## Type 1 phosphatidylinositol 4,5-bisphosphate 4-phosphatase (TMEM55B), Mus musculus

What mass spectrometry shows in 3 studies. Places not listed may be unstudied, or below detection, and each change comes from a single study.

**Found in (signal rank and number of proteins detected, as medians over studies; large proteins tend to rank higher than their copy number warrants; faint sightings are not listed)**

- NSC-34 cells  #2800 of 6300 (1 study)
- N9 microglia  #2800 of 6300 (1 study)
- cortical astrocytes  #3400 of 6500 (1 study)
- ML-1 cells  #3700 of 7100 (1 study)

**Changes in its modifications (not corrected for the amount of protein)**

- S169 phosphorylation (E0CYE6): quiescent primary lung fibroblasts from mice, grown to confluence in culture | 450 mOsm/l medium vs 350 mOsm/l control, both at 37 °C | 1.3x higher (n=2)